Arabidopsis thaliana BASS2, Sodium/pyruvate cotransporter BASS2, chloroplastic

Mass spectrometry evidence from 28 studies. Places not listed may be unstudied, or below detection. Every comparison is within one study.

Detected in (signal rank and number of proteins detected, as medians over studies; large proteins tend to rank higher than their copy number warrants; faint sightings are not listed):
rosette — no. 730 of 3800 (3 studies, 580 to 780)
shoot — no. 1000 of 5200 (4 studies, 850 to 1100)
leaf — no. 1500 of 3100 (5 studies, 400 to 1800)
whole plant — no. 1900 of 4600 (5 studies, 830 to 4200)
seedling — no. 1900 of 4100 (6 studies, 930 to 2500)
leaf epidermis (Arabidopsis thaliana with Fusarium graminearum) — no. 1900 of 3600 (1 study)
leaf epidermis — no. 1900 of 3700 (1 study)
root — no. 3500 of 7100 (4 studies, 2800 to 3800)

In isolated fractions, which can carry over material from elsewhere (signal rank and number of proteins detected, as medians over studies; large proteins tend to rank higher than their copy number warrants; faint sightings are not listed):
chloroplasts — no. 200 of 3700 (1 study)
shoot, thylakoids — no. 320 of 2600 (1 study)
leaf, thylakoid membranes — no. 450 of 2000 (1 study)

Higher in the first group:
whole seedlings of Arabidopsis thaliana Col-0 grown 3 days in the dark; 72 h white light vs 0 h (etiolated): 1.9-fold (n=3)
whole seedlings of Arabidopsis thaliana Col-0 grown 3 days in the dark; 96 h white light vs 0 h (etiolated): 2.2-fold (n=3)

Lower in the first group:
Arabidopsis thaliana Col-0 plants; nitrogen starvation vs control with nitrogen: 1.8-fold (n=4)
Arabidopsis thaliana plants; nitrogen starvation vs control with nitrogen, in atg5 knockout: 2.7-fold (n=4)
Arabidopsis thaliana plants; nitrogen starvation vs control with nitrogen, in atg7 knockout: 1.6-fold (n=4)

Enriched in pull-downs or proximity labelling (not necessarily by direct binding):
anti-GFP pull-downs from three-week-old Arabidopsis thaliana plants; SWP73B-YFP pull-down vs YFP-only control: 3.4-fold (n=6)